**Protein phosphatase 1 regulatory subunit 21 (Ppp1r21), Mus musculus [Q3TDD9]**

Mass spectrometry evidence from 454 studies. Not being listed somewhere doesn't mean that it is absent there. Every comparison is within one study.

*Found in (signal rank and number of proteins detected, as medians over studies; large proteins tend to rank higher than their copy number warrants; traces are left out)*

  femur [rank 790 of 6200 (1 study)]
  thalamus [rank 1000 of 8800 (1 study)]
  liver sinusoidal endothelial cells [rank 930 of 6500 (1 study)]
  pelvis [rank 920 of 6100 (1 study)]
  forebrain [rank 1100 of 7600 (1 study)]
  tendon [rank 590 of 2300 (1 study)]
  liver endothelial cells [rank 850 of 4100 (1 study)]
  prefrontal cortex [rank 1000 of 5600 (4 studies, 820 to 1800)]
  cortical neurons (Mus musculus with West Nile virus) [rank 940 of 4800 (1 study)]
  forearm bone [rank 1100 of 6400 (1 study)]
  peritoneal exudate cells [rank 1000 of 4700 (1 study)]
  E0771 cells [rank 1200 of 6000 (1 study)]
  B cells [rank 1300 of 6800 (2 studies, 980 to 1600)]
  peritoneal mast cells [rank 1100 of 4700 (1 study)]
  dorsal root ganglion macrophages [rank 700 of 1900 (1 study)]
  cultured hippocampal neurons [rank 1100 of 4400 (1 study)]
  brainstem [rank 1200 of 5000 (2 studies, 590 to 1900)]
  mast cells [rank 1500 of 6600 (1 study)]
  tenocytes [rank 1400 of 6200 (1 study)]
  cortical astrocytes [rank 1500 of 6500 (1 study)]
  embryonic cerebral cortex [rank 1500 of 6200 (2 studies, 790 to 2100)]
  spleen B cells [rank 1400 of 5900 (2 studies, 1400 to 1500)]
  ML-1 cells [rank 1600 of 7000 (1 study)]
  bone marrow inflammatory monocytes [rank 1600 of 6700 (1 study)]
  bone marrow monocytes [rank 1200 of 4100 (1 study)]
  mini-oocytes [rank 1500 of 6000 (1 study)]
  bone marrow-derived macrophages [rank 1400 of 5100 (11 studies, middle half 1200 to 2200)]
  B16-F10 cells [rank 1800 of 7400 (1 study)]
  hypothalamus [rank 1600 of 6200 (6 studies, 850 to 2400)]
  preosteoclasts [rank 1600 of 5600 (1 study)]
  peritoneal macrophages [rank 1700 of 6800 (1 study)]
  corpus callosum [rank 1500 of 5100 (2 studies, 1000 to 2000)]
  AML cells [rank 1600 of 5600 (1 study)]
  embryo head [rank 1800 of 7400 (1 study)]
  T cells [rank 1800 of 6800 (2 studies, 990 to 2600)]
  cerebral cortex [rank 1600 of 5600 (12 studies, middle half 1300 to 2200)]
  leukemia stem cells [rank 1700 of 6100 (2 studies, 1400 to 2000)]
  bone marrow neutrophils [rank 1500 of 4000 (3 studies, 1400 to 2000)]
  alveolar macrophages [rank 1500 of 4000 (1 study)]
  blood progenitor cells [rank 2100 of 8300 (1 study)]
  brain [rank 1700 of 5400 (39 studies, middle half 1300 to 2300)]
  abscess interface (Mus musculus with Staphylococcus aureus) [rank 1100 of 2200 (1 study)]
  hippocampal CA pyramidal cell layer [rank 1500 of 3800 (1 study)]
  reticulocytes [rank 1200 of 2500 (1 study)]
  pancreatic islets [rank 2200 of 8400 (3 studies, 2200 to 2900)]
  striatum [rank 1800 of 5700 (7 studies, 1100 to 2800)]
  primary neurons [rank 2300 of 9200 (1 study)]
  microglia [rank 1900 of 6100 (8 studies, middle half 1500 to 2000)]
  hippocampus [rank 1700 of 4500 (34 studies, middle half 1300 to 2500)]
  calvaria [rank 1700 of 4600 (1 study)]
  astrocytes [rank 2100 of 6800 (2 studies, 1500 to 2600)]
  glomeruli [rank 2500 of 9700 (1 study)]
  midbrain [rank 1800 of 5100 (1 study)]
  ovary [rank 2100 of 6900 (2 studies, 1300 to 2900)]
  forebrain excitatory neurons [rank 1700 of 4700 (1 study)]
  γδT17 cells [rank 2000 of 6100 (1 study)]
  fibroblasts [rank 2300 of 7900 (1 study)]
  hepatoma cells [rank 2500 of 8600 (1 study)]
  cultured microglia [rank 2200 of 7000 (1 study)]
  macrophages [rank 2000 of 5500 (2 studies, 1700 to 2300)]
  cortex [rank 1500 of 3400 (2 studies, 1300 to 1800)]
  nucleus accumbens [rank 2000 of 5400 (1 study)]
  cortical neurons [rank 2000 of 5500 (7 studies, 490 to 2800)]
  activated B cells [rank 2400 of 7800 (2 studies, 2200 to 2500)]
  dentate gyrus granule cell layer [rank 1700 of 3700 (1 study)]
  cortical cultures (Mus musculus with Human alphaherpesvirus 1) [rank 1800 of 4100 (1 study)]
  MIN6 cells [rank 2100 of 5600 (2 studies, 1700 to 2500)]
  kidney tubules [rank 2200 of 6100 (2 studies, 2100 to 2200)]
  N9 microglia [rank 2200 of 6300 (1 study)]
  urine [rank 1300 of 2000 (1 study)]
  dentate gyrus [rank 1700 of 3800 (2 studies, 1700 to 1800)]
  hippocampal neurons [rank 2400 of 7300 (2 studies, 2400 to 2500)]
  peripheral nerve [rank 1600 of 2900 (1 study)]
  colon [rank 2200 of 6100 (6 studies, 1800 to 4200)]
  podocytes [rank 2100 of 5500 (2 studies, 1900 to 2300)]
  natural killer cells [rank 2000 of 4600 (1 study)]
  lung fibroblasts [rank 2400 of 7100 (1 study)]
  kidney [rank 2200 of 5800 (19 studies, middle half 1900 to 2600)]
  spinal cord macrophages [rank 2700 of 8400 (1 study)]
  hepatocytes [rank 2400 of 7100 (2 studies, 1500 to 3400)]
  MutuDC cells [rank 2400 of 6400 (1 study)]
  cortical cultures [rank 1900 of 4200 (1 study)]
  neural retina [rank 2300 of 6200 (2 studies, 2100 to 2600)]
  ventral tegmental area [rank 1700 of 3200 (1 study)]
  lung neutrophils [rank 1900 of 4000 (2 studies, 1500 to 2300)]
  brain endothelial cells [rank 2100 of 4900 (4 studies, 1200 to 3700)]
  spinal cord stem cell cultures [rank 2100 of 4900 (1 study)]
  NSC-34 cells [rank 2400 of 6300 (1 study)]
  kidney abscess (Mus musculus with Staphylococcus aureus) [rank 1400 of 2100 (1 study)]
  gonadal white adipocytes [rank 2700 of 7600 (1 study)]
  B16 cells [rank 2300 of 5600 (1 study)]
  olfactory bulb [rank 1900 of 3600 (3 studies, 1600 to 2600)]
  spleen [rank 2700 of 7500 (9 studies, middle half 2000 to 3000)]
  osteoclasts [rank 1800 of 3400 (1 study)]
  cortico-hippocampal neurons [rank 1900 of 3800 (1 study)]
  colon epithelial cells [rank 2600 of 6800 (3 studies, 1900 to 2800)]
  Th17 cells [rank 2400 of 6000 (1 study)]
  frontal cortex [rank 2300 of 5400 (2 studies, 2100 to 2500)]
  inhibitory forebrain neurons [rank 1900 of 3800 (1 study)]
  small cell lung cancer cells [rank 2400 of 5700 (1 study)]
  soleus muscle [rank 2200 of 4800 (1 study)]
  naive CD4+ T cells [rank 2100 of 4200 (2 studies, 1500 to 2600)]
  visceral adipose tissue [rank 3000 of 8700 (1 study)]
  cancer-associated fibroblasts [rank 2400 of 5500 (1 study)]
  neocortex [rank 2300 of 5100 (1 study)]
  Hoxb8-derived macrophages [rank 2300 of 5100 (2 studies, 1900 to 2700)]
  dorsal root ganglion [rank 2900 of 7900 (3 studies, 2100 to 3600)]
  full-grown oocytes [rank 2200 of 4200 (1 study)]
  blastocyst [rank 2400 of 5200 (2 studies, 2300 to 2500)]
  lung [rank 2600 of 6300 (15 studies, middle half 2400 to 3300)]
  subcutaneous adipose tissue [rank 3100 of 8700 (1 study)]
  cerebellum [rank 2500 of 5700 (8 studies, middle half 2300 to 2700)]
  epididymal white adipose tissue [rank 2600 of 6200 (3 studies, 1900 to 4600)]
  quadriceps muscle [rank 2100 of 4000 (1 study)]
  heart [rank 2600 of 5900 (5 studies, 1500 to 5000)]
  marginal zone B cells [rank 2400 of 4900 (1 study)]
  splenic marginal zone B cells [rank 2400 of 4900 (1 study)]
  neuroblastoma tumor [rank 3100 of 8200 (2 studies, 1800 to 4400)]
  activated CD4+ T cells [rank 2300 of 4600 (2 studies, 2300 to 2400)]
  mIMCD3 cells [rank 2500 of 5400 (1 study)]
  sciatic nerve [rank 2500 of 5500 (6 studies, 1500 to 3300)]
  cortical GFP-negative cells [rank 2100 of 3900 (2 studies, 2100 to 2200)]
  spinal cord [rank 2500 of 5300 (2 studies, 1800 to 3200)]
  immortalized bone marrow-derived macrophages [rank 2400 of 4800 (4 studies, 2000 to 4100)]
  lung tumor [rank 2500 of 5000 (2 studies, 2300 to 2600)]
  liver [rank 2600 of 5700 (50 studies, middle half 1900 to 3400)]
  C2C12 cells [rank 3000 of 7200 (1 study)]
  splenic red pulp macrophages [rank 2800 of 6400 (1 study)]
  LLC cells [rank 2600 of 5500 (1 study)]
  bone marrow [rank 3100 of 7600 (2 studies, 2600 to 3700)]
  heart left ventricle [rank 2600 of 5100 (1 study)]
  bone marrow pro/pre-B cells [rank 2300 of 4200 (1 study)]
  back skin [rank 2200 of 3600 (1 study)]
  lineage-negative bone marrow cells [rank 2300 of 4000 (1 study)]
  bone marrow-derived dendritic cells [rank 2100 of 3200 (1 study)]
  blood myeloid cells [rank 2800 of 6000 (1 study)]
  spermatogonia [rank 3100 of 7300 (1 study)]
  kidney glomerulus [rank 3500 of 8800 (1 study)]
  liver-recruited macrophages [rank 2500 of 4600 (1 study)]
  pericytes [rank 2600 of 5000 (1 study)]
  aorta [rank 2400 of 4200 (2 studies, 2300 to 2500)]
  glomerulus [rank 2700 of 5100 (4 studies, 2000 to 3000)]
  testis [rank 3200 of 7200 (5 studies, 480 to 4500)]
  mixed forebrain culture [rank 2200 of 3300 (1 study)]
  muscle [rank 2300 of 3500 (1 study)]
  embryonic stem cells [rank 3000 of 6100 (11 studies, middle half 2800 to 3600)]
  Hoxb8 progenitor cells [rank 2600 of 4800 (1 study)]
  IMG microglial cells [rank 3400 of 7700 (2 studies, 2500 to 4400)]
  glomerular endothelial cells [rank 2500 of 4000 (1 study)]
  gastric epithelial cells [rank 2600 of 4400 (1 study)]
  KP-1 cells [rank 2400 of 3600 (1 study)]
  NIH-3T3 cells [rank 3100 of 6200 (4 studies, 1700 to 3900)]
  embryonic fibroblasts [rank 3200 of 6800 (14 studies, middle half 2600 to 4000)]
  paw skin [rank 3300 of 6900 (2 studies, 2900 to 3800)]
  Paneth cells [rank 2700 of 4600 (1 study)]
  spermatocytes [rank 3300 of 7000 (1 study)]
  Hoxb8-derived neutrophils [rank 2500 of 3900 (1 study)]
  spleen T cells [rank 2300 of 3300 (1 study)]
  Th2 cells [rank 3400 of 7200 (2 studies, 3000 to 3800)]
  cardiomyocytes [rank 3000 of 5800 (2 studies, 2600 to 3500)]
  muscle stem cells [rank 3100 of 5800 (2 studies, 2200 to 4000)]
  thoracic aorta [rank 3600 of 7900 (1 study)]
  oocytes [rank 2800 of 4700 (2 studies, 2300 to 3300)]
  J774A.1 cells [rank 3100 of 5900 (1 study)]
  CD8+ T cells [rank 3400 of 6800 (9 studies, middle half 2500 to 3900)]
  embryo [rank 3100 of 5700 (1 study)]
  RAW264.7 cells [rank 3000 of 5300 (3 studies, 2800 to 3700)]
  KPK cells [rank 2500 of 3700 (1 study)]
  bEnd.3 cells [rank 3100 of 5600 (1 study)]
  gonadal adipose tissue [rank 3300 of 6400 (1 study)]
  hematopoietic progenitor cells [rank 3400 of 6600 (1 study)]
  Paneth cells (Mus musculus with Salmonella enterica) [rank 2800 of 4600 (1 study)]
  BV-2 cells [rank 3500 of 7100 (2 studies, 3000 to 4100)]
  intestine [rank 3700 of 7800 (2 studies, 3300 to 4100)]
  intestinal crypts [rank 2700 of 4100 (1 study)]
  MH22a cells [rank 3300 of 6300 (1 study)]
  calvarial osteoblasts [rank 2900 of 4800 (1 study)]
  small intestine [rank 3100 of 5200 (1 study)]
  subcutaneous white adipose tissue [rank 3300 of 6100 (3 studies, 880 to 4100)]
  naive CD8+ T cells [rank 2900 of 4700 (2 studies, 2900 to 3000)]
  Pfa1 cells [rank 2800 of 4100 (1 study)]
  pancreatic cancer organoids [rank 3100 of 5100 (1 study)]
  skin fibroblasts [rank 3200 of 5400 (1 study)]
  CGR8 cells [rank 3400 of 6000 (1 study)]
  pancreas [rank 3800 of 7400 (2 studies, 3500 to 4000)]
  LM3 cells [rank 3400 of 5800 (1 study)]
  retina [rank 3100 of 4800 (7 studies, 1700 to 4100)]
  diaphragm [rank 3500 of 6100 (1 study)]
  somites [rank 3900 of 7500 (1 study)]
  lymph node T cells [rank 3800 of 7000 (1 study)]
  iKras PDAC cells [rank 3200 of 5100 (1 study)]
  right atrium [rank 3300 of 5500 (1 study)]
  primary myoblasts [rank 3500 of 6000 (1 study)]
  colon (Mus musculus with Citrobacter rodentium) [rank 3200 of 4700 (1 study)]
  anterior presomitic mesoderm [rank 4000 of 7500 (1 study)]
  left atrium [rank 3400 of 5500 (1 study)]
  posterior presomitic mesoderm [rank 4000 of 7400 (1 study)]
  lung adenocarcinoma cells [rank 3500 of 5500 (1 study)]
  stomach [rank 4100 of 7700 (3 studies, 3600 to 5000)]
  BMA3.1A7 cells [rank 3500 of 5500 (1 study)]
  CD4+ T cells [rank 4000 of 7100 (6 studies, 2200 to 4700)]
  brown adipose tissue [rank 3800 of 6100 (3 studies, 1600 to 3900)]
  thymus [rank 4300 of 7900 (2 studies, 4200 to 4400)]
  head [rank 3700 of 5800 (1 study)]
  large intestine [rank 4200 of 7300 (1 study)]
  Neuro-2a cells [rank 4200 of 7200 (2 studies, 3600 to 4800)]
  cytotoxic T cells [rank 4100 of 6800 (3 studies, 2500 to 4300)]
  gastruloids [rank 3700 of 5500 (1 study)]
  pancreatic epithelial cells [rank 3700 of 5400 (1 study)]
  cardiac outflow tract [rank 4300 of 6200 (1 study)]
  Hepa 1-6 cells [rank 4800 of 7800 (1 study)]
  adipose tissue [rank 4500 of 6500 (1 study)]
  pancreatic cancer cells [rank 4800 of 7100 (1 study)]

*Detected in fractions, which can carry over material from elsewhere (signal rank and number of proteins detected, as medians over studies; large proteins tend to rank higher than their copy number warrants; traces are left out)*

  cerebral cortex, synaptoneurosomes [rank 960 of 8600 (1 study)]
  bone marrow, cytoplasm [rank 1200 of 7300 (1 study)]
  brain, membranes [rank 1100 of 4300 (2 studies, 930 to 1200)]
  cortical neuron neurites, neurites [rank 1300 of 4500 (1 study)]
  hippocampus, synaptosomes [rank 1400 of 4800 (1 study)]
  kidney, nuclear extract [rank 1900 of 7200 (1 study)]
  striatum, synaptosomes [rank 2300 of 7800 (1 study)]

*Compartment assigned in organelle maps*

  cytoplasm (UniProt gives early endosome) [liver]

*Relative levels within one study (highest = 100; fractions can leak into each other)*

  microglia 100, cultured microglia 78, BV-2 cells 47
  brain 100, kidney 96, liver 57
  kidney 100, brain 99, bone marrow 81, spleen 70, down to large intestine 41
  dorsal spinal cord 100, paw skin 52, sciatic nerve 42, dorsal root ganglion 40

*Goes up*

  8 weeks high-fat diet vs 8 weeks regular chow, in epididymal visceral white adipose tissue of mice: 5.6x (n=5)
  4 weeks high-fat diet then 4 weeks chow vs 8 weeks regular chow, in epididymal visceral white adipose tissue of mice: 3.6x (n=5)
  transfected Kdo2-lipid A (1 ng/mL, 24 h) vs untreated, in immortalized bone-marrow-derived macrophages from mice: 1.6x (n=3)
  LPS (24 h) vs untreated, in immortalized mouse macrophages (wild type): 2x (n=3)
  advanced NASH (fibrotic) vs normal, in liver of mice: 1.6x (n=8)
  4F mini-oocytes (day 21) vs in vivo fully grown oocytes, in oocyte-like cells (mini-oocytes) induced in culture from mouse embryonic stem cells vs fully grown oocytes collected from ovaries of mice: 2.6x (n=3)
  8F mini-oocytes (day 21) vs in vivo fully grown oocytes, in oocyte-like cells (mini-oocytes) induced in culture from mouse embryonic stem cells vs fully grown oocytes collected from ovaries of mice: 1.7x (n=3)
  E15.5 vs E14, in neocortex lysate of CD-1 mice: 1.6x (n=3)
  24 h 2D culture of primary hepatocytes vs whole liver, in primary hepatocytes isolated from liver of adult male C57BL/6NTac mice and 2D-cultured vs liver of adult male C57BL/6NTac mice: quantified only in Cultured 24 h (n=8)
  4 weeks vs 1 week of age, in spleen of C57BL/6J mice: 1.5x (n=10)
  smooth muscle-specific LRP1 knockout vs wild type, in superior mesenteric artery of 14-week-old mice: quantified only in LRP1 knockout (n=4)

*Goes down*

  LPS + IL-4 stimulation vs naive, in primary B cells from mouse lymph nodes, activated in culture: 1.6x (n=3)
  activated vs naive, in primary B cells from mouse lymph nodes: 3.4x (n=3)
  LPS and IL-4 (24 h) vs naive, in CD19+ B cells sorted from lymph nodes of adult C57BL/6 mice: 1.7x (n=3)
  anti-IgM (40 h) vs naive, in B cells purified from lymph nodes of adult C57BL/6 mice: 3.9x (n=3)
  anti-IgM + anti-CD40 + IL-4 (40 h) vs naive, in B cells purified from lymph nodes of adult C57BL/6 mice: 2.2x (n=3)
  CD3/CD28 activation for 24 h vs non-stimulated, empty vector, in primary CD4+ T cells from mice transduced with an empty vector: 1.6x (n=4)
  CD3/CD28 activation for 48 h vs non-stimulated, empty vector, in primary CD4+ T cells from mice transduced with an empty vector: 1.7x (n=4)
  Ant2 knockout vs wild type, in CD8 T cells from spleen of mice: quantified only in Wild type (n=5)
  CD3/CD28 stimulation for 48 h vs not stimulated, Foxk1 knockout, in CD8+ T cells from wild-type mice: 1.7x (n=4)
  CRM12 C. rodentium-attached cells (6 dpi) vs uninfected, in EpCAM+ colonic epithelial cells sorted from distal colon of C57BL/6 mice: 1.5x (n=3)
  CYLD-deficient vs wild-type, day 3 of reprogramming, in mouse embryonic fibroblasts and early iPSC colonies during reprogramming with Yamanaka factors: 1.8x (n=3)
  CYLD-deficient vs wild-type, day 4 of reprogramming, in mouse embryonic fibroblasts and early iPSC colonies during reprogramming with Yamanaka factors: 1.8x (n=3)
  48 h of epiblast-like cell induction vs untreated, in mouse embryonic stem cells (E14TG2a) differentiated towards epiblast-like cells: 1.5x (n=4)
  72 h of epiblast-like cell induction vs untreated, in mouse embryonic stem cells (E14TG2a) differentiated towards epiblast-like cells: 1.8x (n=4)
  epiblast-like stem cells (72 h) vs 2iL ground state, in mouse E14Tg2a embryonic stem cells: 1.8x (n=3)
  wild-type LSD1 rescue vs Lsd1 knockout, in mouse CCE embryonic stem cells: 1.3x (n=4)
  high-fat diet-induced obesity vs chow-fed control, in inguinal white adipose tissue of adult male C57BL/6J mice: 2.1x (n=5)
  wild-type Citrobacter rodentium infection vs uninfected, in intestinal epithelial cells isolated from the colon of mice: 1.4x (n=2)
  Foxn1 overexpression vs GFP control, both in hypoxia, in cultured mouse keratinocytes co-cultured with dermal fibroblasts: 42x
  APP NL-G-F knock-in vs wild type, 12 months old, in CD11b-positive microglia isolated from cerebrum of mice: 1.5x (n=3)
  early pachytene vs zygotene spermatocytes, in sorted male germ cells from mouse testis: 1.6x (n=3)
  high-fat diet vs control diet, in visceral white adipose tissue of adult male C57BL/6 mice: 6.5x (n=6)

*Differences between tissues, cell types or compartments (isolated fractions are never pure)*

  brain capillary fraction vs whole brain lysate, in Mus musculus: 1.7x lower (n=4)
  isolated brain endothelial cells vs full brain tissue, in Mus musculus: 2.3x lower (n=4)
  GFP-positive interneurons vs GFP-negative cells, both sham, in Mus musculus: 2.3x lower (n=6)
  dorsal spinal cord vs dorsal root ganglia, in Mus musculus: 2.5x higher (n=6)
  kidney vs liver, ZT4, in Mus musculus nuclear extract: 1.6x higher (n=3)
  kidney vs liver, ZT7, in Mus musculus nuclear extract: 1.9x higher (n=3)
  liver vs brain, in Mus musculus: 1.4x lower (n=2)
  liver vs brain, in Mus musculus: 1.8x lower (n=2)
  nucleus vs cytosol, in mouse neural stem cells: 1.6x lower (n=4)
  right atrium vs right ventricle, in heart tissue of mice: 1.6x higher (n=3)

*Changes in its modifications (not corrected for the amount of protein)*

  S101 phosphorylation (Q3TDD9): high KCl (56 mM, 5 min) vs low KCl (5.6 mM, 5 min), in cultured hippocampal neurons from mouse embryos (DIV21): 2.6x higher (n=4)
  S101 phosphorylation (Q3TDD9): pilocarpine-induced status epilepticus vs mock treatment, both 4 h after, diazepam given to both, in hippocampus of adult male C57BL/6N mice: 1.6x lower (n=4)